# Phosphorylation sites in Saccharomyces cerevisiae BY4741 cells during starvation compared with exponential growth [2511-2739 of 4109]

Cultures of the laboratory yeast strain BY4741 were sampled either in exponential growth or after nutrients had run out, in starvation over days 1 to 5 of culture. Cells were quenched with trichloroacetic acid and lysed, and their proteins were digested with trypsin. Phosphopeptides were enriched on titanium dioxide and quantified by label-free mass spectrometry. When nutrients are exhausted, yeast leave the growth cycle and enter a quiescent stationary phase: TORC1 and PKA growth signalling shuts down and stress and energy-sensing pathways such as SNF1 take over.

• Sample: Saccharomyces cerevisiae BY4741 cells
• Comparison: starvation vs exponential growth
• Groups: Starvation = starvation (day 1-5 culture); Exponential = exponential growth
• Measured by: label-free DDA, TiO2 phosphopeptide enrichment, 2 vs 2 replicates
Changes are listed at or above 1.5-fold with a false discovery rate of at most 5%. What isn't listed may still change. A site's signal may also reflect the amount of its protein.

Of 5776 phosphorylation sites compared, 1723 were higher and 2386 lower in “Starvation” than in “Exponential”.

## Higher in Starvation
• Nucleoporin NUP157 (NUP157 S1250) [P40064]	3.6x
• Nucleus-vacuole junction protein 1 (NVJ1 T251) [P38881]	3.6x
• Target of rapamycin complex 1 subunit TCO89 (TCO89 S138) [Q08921]	3.6x
• Transcription initiation factor TFIID subunit 4 (TAF4 T19) [P50105]	3.6x
• Glycogen [starch] synthase isoform 2 (GSY2 S655) [P27472]	3.6x
• Fe-S cluster assembly protein DRE2 (DRE2 S158) [P36152]	3.5x
• Zinc-regulated transporter 3 (ZRT3 S233) [P34240]	3.5x
• UBP3-associated protein BRE5 (BRE5 S282) [P53741]	3.5x
• Protein NSG2 (NSG2 S15) [P53898]	3.5x
• Coatomer subunit gamma (SEC21 S653) [P32074]	3.5x
• mRNA-binding protein PUF3 (PUF3 S207) [Q07807]	3.5x
• TATA-binding protein-associated factor MOT1 (MOT1 S679) [P32333]	3.5x
• Nuclear GTP-binding protein NUG1 (NUG1 S256) [P40010]	3.5x
• Mediator of RNA polymerase II transcription subunit 15 (GAL11 T800) [P19659]	3.5x
• Pre-rRNA-processing protein FHL1 (FHL1 T165) [P39521]	3.5x
• Meiotic activator RIM4 (RIM4 S525) [P38741]	3.5x
• Nucleolar protein NET1 (NET1 S785) [P47035]	3.5x
• mRNA stability protein IGO1 (IGO1 S64) [P53897]	3.5x
• Protein PDC2 (PDC2 S684) [P32896]	3.5x
• F-actin capping regulator BSP1 (BSP1 S225) [Q06604]	3.5x
• LAS seventeen-binding protein 3 (LSB3 S371) [P43603]	3.5x
• Eisosome protein SEG1 (SEG1 S235) [Q04279]	3.5x
• Adenylate cyclase (CYR1 T371) [P08678]	3.5x
• Actin cytoskeleton-regulatory complex protein SLA1 (SLA1 T1075) [P32790]	3.5x
• Eisosome protein 1 (EIS1 S133) [Q05050]	3.5x
• Trehalose synthase complex regulatory subunit TSL1 (TSL1 S147) [P38427]	3.5x
• Phosphoglycerate kinase (PGK1 S173) [P00560]	3.5x
• GRASP65 homolog protein 1 (GRH1 S164) [Q04410]	3.5x
• Activator of SKN7 protein 10 (ASK10 S1045) [P48361]	3.5x
• Ribosome biogenesis protein BRX1 (BRX1 S285) [Q08235]	3.5x
• Transcription initiation factor IIF subunit alpha (TFG1 T200) [P41895]	3.5x
• Metal resistance protein YCF1 (YCF1 S869) [P39109]	3.5x
• Transcription factor MBP1 (MBP1 S191) [P39678]	3.5x
• Serine/threonine-protein phosphatase PP-Z2 (PPZ2 S203) [P33329]	3.5x
• ATPase-stabilizing factor 15 kDa protein (STF2 S69) [P16965]	3.4x
• Choline kinase (CKI1 S45) [P20485]	3.4x
• GSY2-interacting protein PIG2 (PIG2 S304) [P40187]	3.4x
• Transcriptional regulatory protein GAT1 (GAT1 S288) [P43574]	3.4x
• Cell division control protein 25 (CDC25 S629) [P04821]	3.4x
• Regulatory protein MIG1 (MIG1 S218) [P27705]	3.4x
• Autophagy-related protein 13 (ATG13 S280) [Q06628]	3.4x
• E3 ubiquitin-protein ligase SNT2 (SNT2 S641) [P53127]	3.4x
• SET domain-containing protein 3 (SET3 S684) [P36124]	3.4x
• Intermembrane lipid transfer protein VPS13 (VPS13 S436) [Q07878]	3.4x
• Glutamine sensor PIB2 (PIB2 S174) [P53191]	3.4x
• Ribosome-associated molecular chaperone SSB1 (SSB1 S516) [P11484]	3.4x
• Protein AIM7 (AIM7 S137) [Q12156]	3.4x
• Choline kinase (CKI1 S85) [P20485]	3.4x
• Eukaryotic translation initiation factor 4E (CDC33 S30) [P07260]	3.4x
• Resistance to glucose repression protein 1 (REG1 S75) [Q00816]	3.4x
• SAGA complex subunit SPT20 (SPT20 S593 and/or S599) [P50875]	3.4x
• Nucleolar protein 13 (NOP13 T105) [P53883]	3.3x
• Chromatin structure-remodeling complex subunit RSC2 (RSC2 S678) [Q06488]	3.3x
• Nitrogen regulatory protein GLN3 (GLN3 S469) [P18494]	3.3x
• Sterol esterase TGL1 (TGL1 S538) [P34163]	3.3x
• Obg-like ATPase 1 (OLA1 S101) [P38219]	3.3x
• tRNA acetyltransferase TAN1 (TAN1 T98) [P53072]	3.3x
• SIT4-associating protein SAP190 (SAP190 S867) [P36123]	3.3x
• MAP-homologous protein 1 (MHP1 S1332) [P43638]	3.3x
• Protein CCC1 (CCC1 S68) [P47818]	3.3x
• Sterol O-acyltransferase 2 (ARE2 S175) [P53629]	3.3x
• Oxysterol-binding protein homolog 1 (SWH1 S423) [P35845]	3.3x
• Regulatory protein MIG1 (MIG1 S377) [P27705]	3.3x
• ATP-dependent RNA helicase SUB2 (SUB2 S55) [Q07478]	3.3x
• Uncharacterized protein YDR239C (YDR239C S394) [Q03780]	3.3x
• Kelch repeat-containing protein 1 (KEL1 S703) [P38853]	3.3x
• Protein EAP1 (EAP1 T391) [P36041]	3.3x
• Protein GLC8 (GLC8 T118) [P41818]	3.3x
• Protein BNI1 (BNI1 S325) [P41832]	3.3x
• tRNA(Thr) (cytosine(32)-N(3))-methyltransferase (ABP140 S93) [Q08641]	3.3x
• IME2-dependent-signaling protein (IDS2 S136) [P46958]	3.3x
• Trehalose synthase complex regulatory subunit TSL1 (TSL1 T75) [P38427]	3.3x
• Ribosome quality control complex subunit 2 (RQC2 S802) [Q12532]	3.3x
• Nuclear localization sequence-binding protein (NSR1 S405) [P27476]	3.3x
• Trafficking protein particle complex III-specific subunit 85 (TRS85 S98) [P46944]	3.3x
• RHO GTPase-activating protein RGD1 (RGD1 S336) [P38339]	3.3x
• Dual specificity protein kinase KNS1 (KNS1 S247) [P32350]	3.3x
• Protein PAL1 (PAL1 S26) [Q05518]	3.3x
• Eisosome protein SEG1 (SEG1 S702) [Q04279]	3.3x
• SAGA complex subunit SGF29 (SGF29 S139) [P25554]	3.3x
• Uncharacterized protein YLR257W (YLR257W S126) [Q06146]	3.3x
• Tricalbin-3 (TCB3 S1223) [Q03640]	3.3x
• Guanine nucleotide exchange factor LTE1 (LTE1 S950) [P07866]	3.3x
• Intermembrane lipid transfer protein VPS13 (VPS13 S1715) [Q07878]	3.3x
• Protein STB3 (STB3 S286) [Q12427]	3.2x
• Actin-regulating kinase 1 (ARK1 S478) [P53974]	3.2x
• Uncharacterized protein YLR177W (YLR177W S84) [Q06251]	3.2x
• Coronin-like protein (CRN1 S441) [Q06440]	3.2x
• Actin-related protein 5 (ARP5 S7) [P53946]	3.2x
• AP-1 complex subunit beta-1 (APL2 S287) [P36000]	3.2x
• Meiotic sister-chromatid recombination protein 3 (MSC3 S151) [Q05812]	3.2x
• Target of rapamycin complex 2 subunit TSC11 (TSC11 S262) [P40061]	3.2x
• Protein SIP5 (SIP5 S436) [P40210]	3.2x
• Protein ECM21 (ECM21 S18) [P38167]	3.2x
• Uncharacterized protein YER079W (YER079W S41) [P40052]	3.2x
• ADP-ribosylation factor GTPase-activating protein effector protein 2 (AGE2 S200) [P40529]	3.2x
• Protein LDB17 (LDB17 S463) [Q12342]	3.2x
• Membrane-anchored lipid-binding protein LAM4 (LAM4 S129) [P38800]	3.2x
• Protein BZZ1 (BZZ1 T576) [P38822]	3.2x
• Serine/threonine-protein kinase SKY1 (SKY1 S21) [Q03656]	3.2x
• Transcription factor SPN1 (SPN1 S72) [Q06505]	3.2x
• Superoxide dismutase [Cu-Zn] (SOD1 S24) [P00445]	3.2x
• DNA topoisomerase 2 (TOP2 S1310) [P06786]	3.2x
• Sporulation protein 24 (SPO24 S55) [Q3E752]	3.2x
• Meiotic sister-chromatid recombination protein 3 (MSC3 S363) [Q05812]	3.2x
• E3 ubiquitin-protein ligase RSP5 (RSP5 S155) [P39940]	3.2x
• Serine/threonine-protein kinase AKL1 (AKL1 S561) [P38080]	3.2x
• Dual specificity protein kinase KNS1 (KNS1 S245) [P32350]	3.2x
• Ubiquitin carboxyl-terminal hydrolase MIY1 (YPL191C S343) [Q08930]	3.2x
• Transposon Ty1-PR3 Gag-Pol polyprotein (TY1B-PR3 T40) [P0C2J1]	3.2x
• Cystathionine gamma-lyase (CYS3 S40) [P31373]	3.2x
• Protein transport protein SEC9 (SEC9 S315) [P40357]	3.2x
• Protein BZZ1 (BZZ1 S472) [P38822]	3.2x
• Regulatory protein ADR1 (ADR1 T259) [P07248]	3.2x

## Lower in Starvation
• Serine/threonine-protein kinase BCK1/SLK1/SSP31 (BCK1 S348) [Q01389]	3.6x
• Cruciform DNA-recognizing protein 1 (CRP1 S343) [P38845]	3.6x
• rRNA-processing protein EBP2 (EBP2 S32) [P36049]	3.6x
• Target of rapamycin complex 2 subunit AVO1 (AVO1 S326) [Q08236]	3.6x
• Fructose-bisphosphate aldolase (FBA1 S83) [P14540]	3.6x
• Tyrosine-protein phosphatase 3 (PTP3 S492) [P40048]	3.6x
• Assembly-complementing factor 4 (ACF4 S71) [P47129]	3.6x
• Phospholipid-transporting ATPase DNF1 (DNF1 S104) [P32660]	3.6x
• Pre-rRNA-processing protein FHL1 (FHL1 S393) [P39521]	3.6x
• J protein JJJ2 (JJJ2 S339) [P46997]	3.6x
• Serine/threonine-protein kinase YPK1 (YPK1 T504) [P12688]	3.6x
• Uncharacterized protein YGR126W (YGR126W S188 and/or S191) [P53274]	3.6x
• Protein PAL1 (PAL1 T153) [Q05518]	3.6x
• Myosin-5 (MYO5 S992) [Q04439]	3.6x
• Na(+)/H(+) antiporter (NHA1 S479 and/or S481) [Q99271]	3.6x
• 5'-3' exoribonuclease 2 (RAT1 S574) [Q02792]	3.6x
• rRNA-processing protein EBP2 (EBP2 S104) [P36049]	3.6x
• Nucleolar complex protein 2 (NOC2 S149) [P39744]	3.6x
• ATPase histone chaperone YTA7 (YTA7 S259) [P40340]	3.6x
• Myo-inositol transporter 1 (ITR1 T43) [P30605]	3.6x
• Protein SPA2 (SPA2 S182) [P23201]	3.5x
• Silent chromatin protein ESC1 (ESC1 S1124) [Q03661]	3.5x
• Na(+)/H(+) antiporter (NHA1 T487) [Q99271]	3.5x
• Ribosomal RNA-processing protein 14 (RRP14 S230) [P36080]	3.5x
• Osmosensing histidine protein kinase SLN1 (SLN1 S833) [P39928]	3.5x
• Factor arrest protein 10 (FAR10 S16) [Q06001]	3.5x
• Serine/threonine-protein kinase DBF20 (DBF20 S75) [P32328]	3.5x
• Topoisomerase I damage affected protein 11 (TDA11 S244) [P38854]	3.5x
• Protein MLF3 (MLF3 S11) [P32047]	3.5x
• Glycerol-3-phosphate dehydrogenase [NAD(+)] 2, mitochondrial (GPD2 S75) [P41911]	3.5x
• Nucleoporin NUP2 (NUP2 S17) [P32499]	3.5x
• Transcription initiation factor TFIID subunit 4 (TAF4 S4) [P50105]	3.5x
• Arf guanine nucleotide exchange factor SYT1 (SYT1 T277) [Q06836]	3.5x
• Protein SMY2 (SMY2 T129) [P32909]	3.5x
• Zinc-regulated protein 8 (ZRG8 S13) [P40021]	3.5x
• Inner nuclear membrane protein SRC1 (SRC1 S80) [Q03707]	3.5x
• Altered inheritance of mitochondria protein 21 (AIM21 S140) [P40563]	3.5x
• DNA topoisomerase 1 (TOP1 S76) [P04786]	3.5x
• Transposon Ty1-PR3 Gag-Pol polyprotein (TY1B-PR3 S1105) [P0C2J1]	3.5x
• Phosphatidylinositol 4,5-bisphosphate-binding protein SLM1 (SLM1 S157 and/or S158) [P40485]	3.5x
• Trafficking protein particle complex III-specific subunit 85 (TRS85 S121) [P46944]	3.5x
• Sterol 24-C-methyltransferase ERG6 (ERG6 S378) [P25087]	3.5x
• Down-regulator of invasive growth 1 (DIG1 S395) [Q03063]	3.5x
• Inner nuclear membrane protein SRC1 (SRC1 S204) [Q03707]	3.5x
• Protein ZDS1 (ZDS1 Y241) [P50111]	3.5x
• Histone promoter control protein 2 (HPC2 S47) [Q01448]	3.5x
• Transcriptional regulator CRZ1 (CRZ1 T159) [P53968]	3.5x
• Serine/threonine-protein kinase KSP1 (KSP1 S1006) [P38691]	3.5x
• Sterol uptake control protein 2 (UPC2 T522) [Q12151]	3.5x
• Protein SST2 (SST2 S617) [P11972]	3.5x
• Low-affinity glucose transporter HXT1 (HXT1 S16) [P32465]	3.5x
• Pre-mRNA-splicing factor SYF2 (SYF2 S124) [P53277]	3.5x
• Alcohol dehydrogenase 1 (ADH1 S316) [P00330]	3.5x
• Protein BNI1 (BNI1 T1918) [P41832]	3.5x
• Verprolin (VRP1 S731) [P37370]	3.4x
• Vacuolar basic amino acid transporter 4 (VBA4 S137) [Q04602]	3.4x
• DNA repair protein RAD9 (RAD9 S729) [P14737]	3.4x
• Retrograde regulation protein 3 (RTG3 S241) [P38165]	3.4x
• CBK1 kinase activator protein MOB2 (MOB2 S35) [P43563]	3.4x
• Protein STE5 (STE5 S898) [P32917]	3.4x
• Nitrogen regulatory protein GLN3 (GLN3 S562) [P18494]	3.4x
• Serine/threonine-protein kinase HAL5 (HAL5 S324) [P38970]	3.4x
• GTP-binding protein RHO4 (RHO4 S268) [Q00246]	3.4x
• Ribosome biogenesis protein BMS1 (BMS1 S578) [Q08965]	3.4x
• AP-3 complex subunit delta (APL5 S798) [Q08951]	3.4x
• Proteasome activator BLM10 (BLM10 S56) [P43583]	3.4x
• Regulatory protein MIG1 (MIG1 S179) [P27705]	3.4x
• Chromo domain-containing protein 1 (CHD1 S987) [P32657]	3.4x
• mRNA-capping enzyme subunit beta (CET1 S124) [O13297]	3.4x
• Zinc finger protein MSN4 (MSN4 T560) [P33749]	3.4x
• Uncharacterized protein YJR098C (YJR098C S67) [P47139]	3.4x
• Protein MLF3 (MLF3 S381) [P32047]	3.4x
• Uncharacterized membrane protein YCR061W (YCR061W S219 and/or S223) [P25639]	3.4x
• Mediator of replication checkpoint protein 1 (MRC1 S121) [P25588]	3.4x
• RNA exonuclease NGL2 (NGL2 S377) [Q03264]	3.4x
• DNA replication licensing factor MCM7 (MCM7 S816) [P38132]	3.4x
• BEM1-interacting protein 2 (BOI2 S36) [P39969]	3.4x
• Protein MLF3 (MLF3 S257) [P32047]	3.4x
• Meiotic sister-chromatid recombination protein 3 (MSC3 S64) [Q05812]	3.4x
• 2-deoxy-glucose resistant protein 2 (DGR2 S716) [P32330]	3.3x
• Adenylate cyclase (CYR1 S497) [P08678]	3.3x
• Phosducin-like protein 2 (PLP2 S62) [Q12017]	3.3x
• Mediator of replication checkpoint protein 1 (MRC1 S605) [P25588]	3.3x
• Large ribosomal subunit protein eL24B (RPL24B S7) [P24000]	3.3x
• F-actin capping regulator BSP1 (BSP1 S309) [Q06604]	3.3x
• Protein JSN1 (JSN1 S957) [P47135]	3.3x
• ATP-dependent RNA helicase MAK5 (MAK5 S678) [P38112]	3.3x
• RNA polymerase II degradation factor 1 (DEF1 S646) [P35732]	3.3x
• Altered inheritance of mitochondria protein 21 (AIM21 S678) [P40563]	3.3x
• Protein SLG1 (SLG1 S353) [P54867]	3.3x
• MAP kinase kinase PBS2 (PBS2 S248) [P08018]	3.3x
• U3 small nucleolar RNA-associated protein 14 (UTP14 S738) [Q04500]	3.3x
• GTP-binding protein YPT32/YPT11 (YPT32 S44) [P51996]	3.3x
• 60S ribosome subunit biogenesis protein NOP8 (NOP8 S370) [Q08287]	3.3x
• Protein STE5 (STE5 S120) [P32917]	3.3x
• 18S rRNA aminocarboxypropyltransferase (TSR3 S286) [Q12094]	3.3x
• SNF1 protein kinase subunit beta-1 (SIP1 S54) [P32578]	3.3x
• 3-hydroxy-3-methylglutaryl-coenzyme A reductase 1 (HMG1 S581) [P12683]	3.3x
• Polyamine transporter 2 (TPO2 S50) [P53283]	3.3x
• Pre-rRNA-processing protein ESF1 (ESF1 S223) [Q06344]	3.3x
• Protein NBA1 (NBA1 S154) [Q08229]	3.3x
• Protein STE12 (STE12 S226) [P13574]	3.3x
• Flavin carrier protein 1 (FLC1 S771) [Q08967]	3.3x
• Phosphatidic acid phosphohydrolase 1 (PAH1 S744) [P32567]	3.3x
• BEM1-interacting protein 2 (BOI2 S723) [P39969]	3.3x
• Vacuolar-sorting protein SNF7 (SNF7 T72) [P39929]	3.3x
• Increased rDNA silencing protein 4 (IRS4 S359) [P36115]	3.2x
• Protein SPA2 (SPA2 S1263) [P23201]	3.2x
• Serine/threonine-protein kinase PKH3 (PKH3 S684) [Q03306]	3.2x
• Chaotic nuclear migration protein 67 (CNM67 T121) [P53865]	3.2x
• Flippase kinase 1 (FPK1 S339) [P53739]	3.2x
• Chaotic nuclear migration protein 67 (CNM67 S89) [P53865]	3.2x
• tRNA pseudouridine(32) synthase, mitochondrial (PUS9 S69) [Q12069]	3.2x
• GLC7-interacting protein 3 (GIP3 S66) [Q03016]	3.2x
• AMP deaminase (AMD1 S138) [P15274]	3.2x